Title: snpn-1 – SNAPIN protein homolog, Caenorhabditis elegans

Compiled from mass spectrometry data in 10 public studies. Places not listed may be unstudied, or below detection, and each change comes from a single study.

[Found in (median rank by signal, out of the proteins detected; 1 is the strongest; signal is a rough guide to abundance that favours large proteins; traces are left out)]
- whole body; rank 2100 of 5500 (2 studies, 1800 to 2400)
- whole organism; rank 2400 of 4100 (4 studies, 1600 to 2700)
- whole animal; rank 3400 of 5200 (2 studies, 2700 to 4000)
- young adult; rank 3500 of 5400 (1 study)
- L4 larva; rank 3800 of 6000 (1 study)

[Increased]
- whole adult C. elegans worms; day 5 vs day 1 of adulthood, wild type: 2.2x (n=4)